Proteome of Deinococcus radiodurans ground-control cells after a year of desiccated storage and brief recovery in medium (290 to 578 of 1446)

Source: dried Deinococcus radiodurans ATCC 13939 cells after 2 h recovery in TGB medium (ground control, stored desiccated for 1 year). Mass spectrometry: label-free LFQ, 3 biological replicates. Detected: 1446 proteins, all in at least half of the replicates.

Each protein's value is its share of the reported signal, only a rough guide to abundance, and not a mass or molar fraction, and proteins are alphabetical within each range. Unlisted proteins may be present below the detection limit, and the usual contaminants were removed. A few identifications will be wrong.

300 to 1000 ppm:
gene	protein_name
argB	Acetylglutamate kinase
argR	Arginine repressor
argS	Arginine--tRNA ligase
atpI	V-type ATP synthase subunit I
ddl	D-alanine--D-alanine ligase
deoC	Deoxyribose-phosphate aldolase
DR_0001	DNA polymerase III subunit beta
DR_0005	Transcription regulator TrmB N-terminal domain-containing protein
DR_0291	Uncharacterized protein
DR_0432	DNA-binding response regulator
DR_0458	Uncharacterized protein
DR_0500	DegV domain-containing protein DR_0500
DR_0574	Lipoprotein
DR_0617	Metalloprotease, putative
DR_0672	Outer membrane protein beta-barrel domain-containing protein
DR_0673	Outer membrane protein beta-barrel domain-containing protein
DR_0773	Uncharacterized protein
DR_0813	1-pyrroline-5-carboxylate dehydrogenase
DR_0848	Lipoprotein, putative
DR_0878	Adenine phosphoribosyltransferase, putative
DR_0944	Thioredoxin
DR_0960	Uncharacterized protein
DR_0989	Cationic outer membrane protein OmpH, putative
DR_1001	Phospho-2-dehydro-3-deoxyheptonate aldolase/chorismate mutase
DR_1063	Peptidylprolyl isomerase
DR_1151	3-hydroxybutyryl-CoA dehydratase
DR_1162	Transcription elongation factor
DR_1194	DUF1999 domain-containing protein
DR_1212	Uncharacterized protein
DR_1232	Pilin, type IV, putative
DR_1306	Lipoprotein
DR_1392	Quinate 5-dehydrogenase
DR_1459	Serine protease, subtilase family
DR_1469	MurNAc-LAA domain-containing protein
DR_1481	Chlorite dismutase
DR_1487	Enoyl-CoA hydratase/3,2-trans-enoyl-CoA isomerase/3-hydroxyacyl-CoA dehydrogenase
DR_1522	Pyrroline-5-carboxylate reductase
DR_1537	Lipase, putative
DR_1578	NYN domain-containing protein
DR_1590	Coenzyme Q-binding protein COQ10 START domain-containing protein
DR_1616	DUF1517 domain-containing protein
DR_1674	Isocitrate dehydrogenase, putative
DR_1822	Protein-export membrane protein, putative
DR_1832	Colicin D immunity protein domain-containing protein
DR_1857	Organic hydroperoxide resistance protein
DR_1890	Oxidoreductase, putative
DR_1891	Tetratricopeptide repeat family protein
DR_1915	Serine aminopeptidase S33 domain-containing protein
DR_1986	DegV domain-containing protein DR_1986
DR_2008	Aspartate-semialdehyde dehydrogenase
DR_2146	PsbP C-terminal domain-containing protein
DR_2198	ABC transporter, ATP-binding protein
DR_2370	Pyruvate dehydrogenase complex, dihydrolipoamide dehydrogenase E3 component, putative
DR_2374	Ribonucleoside-diphosphate reductase
DR_2444	Nucleic acid-binding protein, putative, HRDC family
DR_2542	Peptidyl-prolyl cis-trans isomerase
DR_2593	Uncharacterized protein
DR_2596	Zinc metallopeptidase
DR_2610	Amino acid ABC transporter, periplasmic amino acid-binding protein
DR_A0033	ExoP-related protein
DR_A0043	Lipopolysaccharide biosynthesis protein, putative
DR_A0047	Phospho-sugar mutase, putative
DR_A0146	Catalase
DR_A0299	Copper resistance protein, putative
gatA	Glutamyl-tRNA(Gln) amidotransferase subunit A
lutC	Lactate utilization protein C
lysJ	[LysW]-aminoadipate semialdehyde transaminase
metK	S-adenosylmethionine synthase
obg	GTPase Obg
parB1	Probable chromosome 1-partitioning protein ParB
pgk	Phosphoglycerate kinase
pheS	Phenylalanine--tRNA ligase alpha subunit
pyrG	CTP synthase
rny	Ribonuclease Y
rpmD	Large ribosomal subunit protein uL30
speA	Biosynthetic arginine decarboxylase
topA	DNA topoisomerase 1
tyrS	Tyrosine--tRNA ligase

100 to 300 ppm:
gene	description
accA	Acetyl-coenzyme A carboxylase carboxyl transferase subunit alpha
ackA	Acetate kinase
argG	Argininosuccinate synthase
argH	Argininosuccinate lyase
argJ	Arginine biosynthesis bifunctional protein ArgJ
carB	Carbamoyl phosphate synthase large chain
cobT	Nicotinate-nucleotide--dimethylbenzimidazole phosphoribosyltransferase
def	Peptide deformylase
deoB	Phosphopentomutase
dnaJ	Chaperone protein DnaJ
DR_0013	Chromosome partitioning ATPase Soj
DR_0023	Phosphoribosylaminoimidazole carboxylase, catalytic subunit
DR_0041	Single-stranded DNA-binding protein
DR_0067	Uncharacterized protein
DR_0094	YbjN domain-containing protein
DR_0110	GTP cyclohydrolase 1 type 2 homolog
DR_0117	Acetyl-CoA carboxylase, biotin carboxylase subunit
DR_0131	Peripheral subunit-binding (PSBD) domain-containing protein
DR_0161	Polysaccharide pyruvyl transferase domain-containing protein
DR_0200	Transcriptional regulator, Lrp/AsnC family
DR_0246	Jag-related protein
DR_0264	Glycogen operon protein GlgX
DR_0268	SsuA/THI5-like domain-containing protein
DR_0294	Pre-B cell enhancing factor-related protein
DR_0352	Uncharacterized protein
DR_0368	AIM24 family protein
DR_0390	DhaL domain-containing protein
DR_0405	Alpha-dextran endo-1,6-alpha-glucosidase
DR_0499	3-hydroxyisobutyrate dehydrogenase
DR_0549	Replicative DNA helicase
DR_0550	MutT/nudix family protein
DR_0559	Fibronectin/fibrinogen-binding protein, putative
DR_0581	Uncharacterized protein
DR_0585	Aminopeptidase
DR_0611	LuxA-related protein
DR_0612	Arginine utilization protein RocB, putative
DR_0686	DUF11 domain-containing protein
DR_0691	Lipoprotein
DR_0699	V-type ATP synthase, F subunit
DR_0719	Uncharacterized protein
DR_0748	RNA methyltransferase, TrmH family
DR_0762	Uncharacterized protein
DR_0768	UDP-N-acetylmuramoyl-tripeptide--D-alanyl-D-alanine ligase
DR_0771	PilN biogenesis protein dimerization domain-containing protein
DR_0781	Response regulator, OmpR/PhoB family
DR_0782	Endo-type 6-aminohexanoate oligomer hydrolase
DR_0814	Proline dehydrogenase
DR_0823	ROK family protein
DR_0873	O-acetylhomoserine (Thiol)-lyase
DR_0876	Nudix hydrolase domain-containing protein
DR_0907	Cold shock protein, CSD family
DR_0914	Methyltransferase small domain-containing protein
DR_0927	Sodium extrusion protein NatA
DR_0946	Peptidase M42
DR_0957	Sugar ABC transporter, ATP-binding protein
DR_0980	Glutamate dehydrogenase
DR_0997	Transcriptional regulator, FNR/CRP family
DR_1018	Uncharacterized protein
DR_1021	DUF4384 domain-containing protein
DR_1034	Branched-chain amino acid ABC transporter, ATP-binding protein
DR_1035	Branched-chain amino acid ABC transporter, ATP-binding protein
DR_1114	Heat shock protein, HSP20 family
DR_1135	Uncharacterized protein
DR_1146	General stress protein 26, putative
DR_1160	Uricase
DR_1171	ATPase dynein-related AAA domain-containing protein
DR_1180	Lipoprotein
DR_1233	Pilin, type IV, putative
DR_1252	Saccharopine dehydrogenase
DR_1271	Nitroreductase domain-containing protein
DR_1292	Molybdenum cofactor biosynthesis protein B
DR_1320	PsbP C-terminal domain-containing protein
DR_1364	Uncharacterized protein
DR_1376	Hypoxanthine-guanine phosphoribosyltransferase
DR_1383	Uncharacterized protein
DR_1388	Organic solvent tolerance-like N-terminal domain-containing protein
DR_1393	Phosphoglycerate mutase, putative
DR_1407	Uncharacterized protein
DR_1410	Carboxynorspermidine decarboxylase
DR_1417	Penicillin-binding protein 1B McrB, putative
DR_1427	Signal peptidase I
DR_1439	Haem-binding domain-containing protein
DR_1452	Aminotransferase, class I
DR_1483	Uncharacterized protein
DR_1525	Carbohydrate kinase, PfkB family
DR_1532	Transcription-repair coupling factor
DR_1536	Serine protease, subtilase family
DR_1565	HD-GYP domain-containing protein
DR_1579	Aspartate aminotransferase
DR_1609	2-hydroxyhepta-2,4-diene-1,7-dioate isomerase/5-carboxymethyl-2-oxo-hex-3-ene-1,7-dioate decarboxylase-related protein
DR_1611	Hydrocarbon-binding protein
DR_1612	Roadblock/LAMTOR2 domain-containing protein
DR_1626	Branched-chain-amino-acid aminotransferase
DR_1635	ABC transporter, ATP-binding protein, EF-3 family
DR_1638	Corrinoid adenosyltransferase
DR_1669	Ribosomal RNA large subunit methyltransferase K/L-like methyltransferase domain-containing protein
DR_1692	Long-chain fatty acid--CoA ligase
DR_1693	Uncharacterized protein
DR_1694	Methyltransferase
DR_1700	Daunorubicin C-13 ketoreductase
DR_1705	Hydrolase family protein
DR_1714	Uncharacterized protein
DR_1740	DUF4127 domain-containing protein
DR_1775	DNA helicase II
DR_1816	Uncharacterized protein
DR_1829	histidine kinase
DR_1838	GTP pyrophosphokinase
DR_1842	Uncharacterized protein
DR_1868	Penicillin-binding protein 2
DR_1893	Peptidyl-prolyl cis-trans isomerase, cyclophilin-type
DR_1924	Uncharacterized protein
DR_1938	Oxidoreductase, short-chain dehydrogenase/reductase family
DR_1940	DUF306 domain-containing protein
DR_1945	Malonyl CoA-acyl carrier protein transacylase
DR_1960	Acetyl-CoA acetyltransferase
DR_1968	Nitroreductase
DR_1975	N-acetyltransferase domain-containing protein
DR_1987	Uncharacterized protein DR_1987
DR_2062	WD-repeat family protein
DR_2095	C-type cytochrome, putative
DR_2132	UspA domain-containing protein
DR_2134	ABC transporter, ATP-binding protein
DR_2154	Amino acid ABC transporter, periplasmic amino acid-binding protein
DR_2179	Hydrocarbon-binding protein
DR_2181	GTPase
DR_2195	Alpha-glucan phosphorylase, putative
DR_2202	UDP-glucose 4-epimerase
DR_2220	Tellurium resistance protein TerB (TerB) putative
DR_2225	Tellurium resistance protein TerD
DR_2238	Carbonic anhydrase
DR_2261	Aldo/keto reductase
DR_2286	Uncharacterized protein
DR_2298	Uncharacterized protein
DR_2348	Uncharacterized protein
DR_2412	Glycosyl hydrolase-like 10 domain-containing protein
DR_2464	Peptidyl-prolyl cis-trans isomerase
DR_2493	Carboxypeptidase G2
DR_2506	Ferric enterobactin esterase-related protein
DR_2510	Enoyl-CoA hydratase, putative
DR_2526	Dihydrolipoyl dehydrogenase
DR_2545	Uncharacterized protein
DR_2552	Endolytic murein transglycosylase
DR_2594	Magnesium protoporphyrin chelatase, putative
DR_2599	DUF4403 family protein
DR_2626	Carboxylesterase, type B
DR_A0006	Coenzyme Q-binding protein COQ10 START domain-containing protein
DR_A0040	First mannosyl transferase
DR_A0044	dTDP-4-rhamnose reductase-related protein
DR_A0143	3-hydroxyacyl-CoA dehydrogenase, putative
DR_A0144	Uncharacterized protein
DR_A0145	Peroxidase, putative
DR_A0150	Uncharacterized protein
DR_A0206	Oligoendopeptidase F, putative
DR_A0207	Glycosyl hydrolase-like 10 domain-containing protein
DR_A0214	NAD(P)H dehydrogenase (quinone)
DR_A0230	DUF1990 domain-containing protein
DR_A0246	Extracellular solute-binding protein, family 5
DR_A0275	Cytochrome C6, putative
DR_A0277	Malate synthase
DR_A0352	Methyl-accepting chemotaxis protein
DR_A0354	Methyl-accepting chemotaxis protein
DR_B0002	Probable plasmid-partitioning protein ParB
DR_B0030	Chromosome partitioning protein, ParB family
DR_B0031	Chromosome partitioning ATPase, putative, ParA family
DR_B0108	Ribonucleoside-diphosphate reductase
DR_B0145	Plasmid replication initiator protein
DR_C0015	Pyrrolo-quinoline quinone repeat domain-containing protein
fabH1	Beta-ketoacyl-[acyl-carrier-protein] synthase III 1
frr	Ribosome-recycling factor
glmM	Phosphoglucosamine mutase
gltX	Glutamate--tRNA ligase
gmk	Guanylate kinase
guaA	GMP synthase [glutamine-hydrolyzing]
hbd	Probable 3-hydroxybutyryl-CoA dehydrogenase
hemE	Uroporphyrinogen decarboxylase
hisA	1-(5-phosphoribosyl)-5-[(5-phosphoribosylamino)methylideneamino] imidazole-4-carboxamide isomerase
hisS	Histidine--tRNA ligase
hslO	33 kDa chaperonin
hutU	Urocanate hydratase
ileS	Isoleucine--tRNA ligase
infA	Translation initiation factor IF-1
lepA	Elongation factor 4
leuB	3-isopropylmalate dehydrogenase
leuS	Leucine--tRNA ligase
lipA	Lipoyl synthase
map	Methionine aminopeptidase
menG	Demethylmenaquinone methyltransferase
murB	UDP-N-acetylenolpyruvoylglucosamine reductase
nusB	Transcription antitermination protein NusB
parB2	Probable chromosome 2-partitioning protein ParB
pckA	Phosphoenolpyruvate carboxykinase (ATP)
pdxS	Pyridoxal 5'-phosphate synthase subunit PdxS
pgi	Glucose-6-phosphate isomerase
pheT	Phenylalanine--tRNA ligase beta subunit
plsX	Phosphate acyltransferase
pprA	DNA repair protein PprA
prs	Ribose-phosphate pyrophosphokinase
purA	Adenylosuccinate synthetase
purC	Phosphoribosylaminoimidazole-succinocarboxamide synthase
pyrE	Orotate phosphoribosyltransferase
rho	Transcription termination factor Rho
rpmC	Large ribosomal subunit protein uL29
rpoZ	DNA-directed RNA polymerase subunit omega
rsmG	Ribosomal RNA small subunit methyltransferase G
sbcC	Nuclease SbcCD subunit C
sodC	Superoxide dismutase [Cu-Zn]
tpiA	Triosephosphate isomerase
trpS	Tryptophan--tRNA ligase
upp	Uracil phosphoribosyltransferase
uvrA	UvrABC system protein A
xpt	Xanthine phosphoribosyltransferase